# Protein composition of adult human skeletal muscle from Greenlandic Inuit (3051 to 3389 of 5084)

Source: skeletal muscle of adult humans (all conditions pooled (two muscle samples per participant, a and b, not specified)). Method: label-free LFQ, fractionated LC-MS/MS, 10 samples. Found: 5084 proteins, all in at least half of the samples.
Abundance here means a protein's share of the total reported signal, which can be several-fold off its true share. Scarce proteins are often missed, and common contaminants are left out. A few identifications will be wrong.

NAPRT: 10 ppm; LIG3: 10 ppm; KIF15: 10 ppm; DMPK: 10 ppm; EIF1/EIF1B: 10 ppm; EHD3: 10 ppm; PTPRD: 10 ppm; TMEM41B: 10 ppm; NDUFB7: 10 ppm; MAN2A2: 10 ppm; MLLT6: 10 ppm; FAHD2A/FAHD2B: 10 ppm; BPHL: 10 ppm; DOCK5: 10 ppm.
PDXP: 9.9 ppm; ZFYVE19: 9.9 ppm; TFB1M: 9.9 ppm; PPFIA1: 9.9 ppm; CAPRIN1: 9.9 ppm; VAMP3: 9.9 ppm; NOS3: 9.9 ppm; ARSB: 9.8 ppm; STX4: 9.8 ppm; SLK: 9.8 ppm; NT5C: 9.8 ppm; DPP8: 9.8 ppm; THOP1: 9.8 ppm; CDH5: 9.8 ppm.
CPSF1: 9.8 ppm; COG7: 9.7 ppm; SEC16A: 9.7 ppm; AP2M1: 9.7 ppm; NCDN: 9.7 ppm; FGF2: 9.7 ppm; PAIP1: 9.7 ppm; SBF1: 9.7 ppm; PRSS23: 9.7 ppm; SNX27: 9.7 ppm; PRR33: 9.7 ppm; PPOX: 9.7 ppm; ENG: 9.7 ppm; TMX1: 9.6 ppm.
LEMD3: 9.6 ppm; ACTR10: 9.6 ppm; GLDN: 9.6 ppm; ATP6V0D1: 9.6 ppm; BNIP2: 9.6 ppm; MACROH2A2: 9.5 ppm; RPS21: 9.5 ppm; PPIC: 9.5 ppm; GET4: 9.5 ppm; DOCK7: 9.5 ppm; RCSD1: 9.5 ppm; TAPBP: 9.5 ppm; ITSN2: 9.5 ppm; ANOS1: 9.5 ppm.
YKT6: 9.5 ppm; PTPRB: 9.5 ppm; OTUD7B: 9.5 ppm; PHC2: 9.5 ppm; EML2: 9.5 ppm; RBM24/RBM38: 9.4 ppm; EPB41L2: 9.4 ppm; NBAS: 9.4 ppm; NHSL2: 9.4 ppm; ITGA6: 9.4 ppm; L3HYPDH: 9.4 ppm; AIMP2: 9.4 ppm; DHX37: 9.4 ppm; IGLV1-47: 9.4 ppm.
SEC61B: 9.4 ppm; SRPRB: 9.3 ppm; KCTD12: 9.3 ppm; TOMM40: 9.3 ppm; DNTTIP2: 9.3 ppm; COLGALT1: 9.3 ppm; CAPN7: 9.3 ppm; COPE: 9.3 ppm; RNF114: 9.3 ppm; LACTB2: 9.3 ppm; NMD3: 9.3 ppm; DYNC1I2: 9.3 ppm; NEBL: 9.3 ppm; CDC42BPB: 9.2 ppm.
UQCC1: 9.2 ppm; OAS3: 9.2 ppm; AKR1B15: 9.2 ppm; PECAM1: 9.2 ppm; SRSF11: 9.2 ppm; RRM2B: 9.2 ppm; EZR: 9.2 ppm; ADK: 9.2 ppm; ANP32E: 9.2 ppm; CARS1: 9.2 ppm; EIF2B3: 9.2 ppm; HMGA1: 9.2 ppm; SCO1: 9.2 ppm; MTM1: 9.2 ppm.
MACO1: 9.1 ppm; RCC2: 9.1 ppm; SWAP70: 9.1 ppm; RAI1: 9.1 ppm; DVL2: 9.1 ppm; ARF6: 9.1 ppm; DCHS2: 9.1 ppm; SIN3A: 9.1 ppm; MFF: 9.1 ppm; PHF2: 9.1 ppm; RTN3: 9.1 ppm; ESYT2: 9.1 ppm; MYO1D: 9.1 ppm; FAM98A: 9 ppm.
SHMT2: 9 ppm; ALG9: 9 ppm; DDI2: 9 ppm; XRN2: 9 ppm; COPB1: 9 ppm; AZGP1: 9 ppm; LARP7: 9 ppm; ROBO2: 9 ppm; TOMM22: 8.9 ppm; AASDH: 8.9 ppm; KPNA6: 8.9 ppm; ARHGAP18: 8.9 ppm; WDR44: 8.9 ppm; PTPN6: 8.9 ppm.
WIPF3: 8.9 ppm; PLVAP: 8.9 ppm; PTCD3: 8.9 ppm; CARD19: 8.9 ppm; ARL1: 8.9 ppm; SFXN1: 8.9 ppm; PTGR3: 8.9 ppm; ASB16: 8.9 ppm; COL12A1: 8.8 ppm; ABCC1: 8.8 ppm; CMTR1: 8.8 ppm; KIAA1671: 8.8 ppm; CUEDC1: 8.8 ppm; CBFB: 8.8 ppm.
MAP2K4: 8.8 ppm; CPOX: 8.8 ppm; HGS: 8.8 ppm; TBC1D23: 8.8 ppm; SHOC2: 8.8 ppm; TNKS1BP1: 8.7 ppm; MOGS: 8.7 ppm; CACNA1I: 8.7 ppm; CDK11B/CDK11A: 8.7 ppm; ZNF503: 8.7 ppm; NME3: 8.7 ppm; LAMTOR2: 8.7 ppm; FBLN2: 8.7 ppm; PIEZO2: 8.7 ppm.
MLXIP: 8.7 ppm; PCYT1A: 8.7 ppm; BROX: 8.7 ppm; HEBP1: 8.7 ppm; DFFA: 8.7 ppm; USP38: 8.7 ppm; UBAP2: 8.6 ppm; TKT: 8.6 ppm; WNK2: 8.6 ppm; KANSL3: 8.6 ppm; CNTN1: 8.6 ppm; NDUFAF7: 8.6 ppm; TP53BP1: 8.6 ppm; PRKACB: 8.6 ppm.
SKP1: 8.6 ppm; IPO9: 8.6 ppm; FNTA: 8.6 ppm; NUP98: 8.6 ppm; EIF3M: 8.6 ppm; TFG: 8.6 ppm; TM7SF2: 8.6 ppm; GRIP1: 8.6 ppm; RETREG1: 8.6 ppm; PI4KB: 8.6 ppm; LARP4B: 8.6 ppm; HDAC6: 8.5 ppm; PLOD3: 8.5 ppm; SNRPD3: 8.5 ppm.
AGPAT1: 8.5 ppm; CRNKL1: 8.5 ppm; CPB2: 8.5 ppm; NUP214: 8.5 ppm; CLDN5: 8.5 ppm; LUC7L3: 8.5 ppm; RER1: 8.5 ppm; MTMR1: 8.5 ppm; TDRD5: 8.5 ppm; AMER2: 8.4 ppm; CLYBL: 8.4 ppm; ANP32B: 8.4 ppm; ABCB8: 8.4 ppm; HNRNPLL: 8.4 ppm.
PRPF40B: 8.4 ppm; MMAA: 8.4 ppm; LXN: 8.4 ppm; EFL1: 8.4 ppm; PACSIN2: 8.4 ppm; SERPINA6: 8.4 ppm; GPC1: 8.4 ppm; ARFGAP2: 8.4 ppm; SERPINF2: 8.4 ppm; NT5C2: 8.4 ppm; SMAD4: 8.4 ppm; TTLL11: 8.4 ppm; DPYD: 8.4 ppm; COL4A6: 8.4 ppm.
WDR48: 8.4 ppm; PODN: 8.4 ppm; PXN: 8.3 ppm; SVEP1: 8.3 ppm; SMARCA5: 8.3 ppm; AHRR: 8.3 ppm; MAP2: 8.3 ppm; DUSP13B: 8.3 ppm; GRIP2: 8.3 ppm; AFF4: 8.3 ppm; FKBP5: 8.3 ppm; EMC2: 8.3 ppm; DNAJC21: 8.3 ppm; ITGAV: 8.3 ppm.
NSDHL: 8.3 ppm; KANK2: 8.3 ppm; KIF1B: 8.3 ppm; GTF3C5: 8.3 ppm; OXSM: 8.3 ppm; CTNNA3: 8.3 ppm; NSUN4: 8.2 ppm; VPS41: 8.2 ppm; WASHC4: 8.2 ppm; HLA-DRB1: 8.2 ppm; SUGT1: 8.2 ppm; MAPRE3: 8.2 ppm; POLR3A: 8.2 ppm; ALG5: 8.2 ppm.
PPIG: 8.2 ppm; KYAT1: 8.2 ppm; ARHGEF1: 8.2 ppm; PROCR: 8.2 ppm; RRS1: 8.2 ppm; GCDH: 8.2 ppm; RBMXL3: 8.2 ppm; ZYG11B: 8.2 ppm; MRPL38: 8.1 ppm; PRKAG3: 8.1 ppm; POLDIP3: 8.1 ppm; TRIO: 8.1 ppm; ATP13A1: 8.1 ppm; PRNP: 8.1 ppm.
FBXW11/BTRC: 8.1 ppm; DDX5: 8.1 ppm; CA4: 8.1 ppm; UBR3: 8.1 ppm; MYOF: 8 ppm; LAMTOR1: 8 ppm; HAX1: 8 ppm; LRRFIP1: 8 ppm; U2AF1: 8 ppm; DERL1: 8 ppm; SRRM1: 8 ppm; SRC: 8 ppm; RPL37A: 8 ppm; ELN: 8 ppm.
ARID1B: 8 ppm; NUP160: 7.9 ppm; RAPGEF1: 7.9 ppm; RB1CC1: 7.9 ppm; D2HGDH: 7.9 ppm; APOL1: 7.9 ppm; RDH14: 7.9 ppm; SPG7: 7.9 ppm; AMOTL2: 7.9 ppm; EVPL: 7.8 ppm; APOA4: 7.8 ppm; S100A10: 7.8 ppm; GPLD1: 7.8 ppm; RRAS2: 7.8 ppm.
TEX2: 7.8 ppm; CD109: 7.8 ppm; LYZ: 7.8 ppm; PLA2G4C: 7.8 ppm; TOR1AIP1: 7.8 ppm; NFS1: 7.8 ppm; YWHAH: 7.8 ppm; MTOR: 7.8 ppm; SLIRP: 7.8 ppm; BGN: 7.8 ppm; IGKV2-28/IGKV2D-28: 7.7 ppm; NUP107: 7.7 ppm; IGHV1-18: 7.7 ppm; SPAST: 7.7 ppm.
EPHB4: 7.7 ppm; MAGED2: 7.7 ppm; BCS1L: 7.7 ppm; ARMC5: 7.7 ppm; CPNE8: 7.7 ppm; EXOC2: 7.7 ppm; GNL1: 7.7 ppm; NUBP1: 7.7 ppm; SPATA1: 7.7 ppm; HECTD4: 7.7 ppm; GREB1: 7.7 ppm; CACYBP: 7.6 ppm; COPZ1: 7.6 ppm; VBP1: 7.6 ppm.
TXNDC5: 7.6 ppm; FAM120C: 7.6 ppm; ICMT: 7.6 ppm; PLEKHF1: 7.6 ppm; MAD1L1: 7.6 ppm; CHCHD2/CHCHD2P9: 7.6 ppm; SUGCT: 7.6 ppm; PGAP1: 7.6 ppm; ABHD11: 7.6 ppm; PLCG1: 7.6 ppm; TSPOAP1: 7.6 ppm; TRIM23: 7.6 ppm; AFDN: 7.6 ppm; ATP6V1D: 7.6 ppm.
NT5E: 7.6 ppm; TMBIM6: 7.6 ppm; CELF1: 7.6 ppm; MPZ: 7.6 ppm; VPS29: 7.6 ppm; SH3PXD2B: 7.5 ppm; STAT5B: 7.5 ppm; POLR2B: 7.5 ppm; RANBP1: 7.5 ppm; MGLL: 7.5 ppm; AP3D1: 7.5 ppm; PDE4D: 7.5 ppm; IGHV3-30-5/IGHV3-30: 7.5 ppm; PWP1: 7.5 ppm.
IGLV3-21: 7.5 ppm; GLG1: 7.5 ppm; KCNQ3: 7.5 ppm.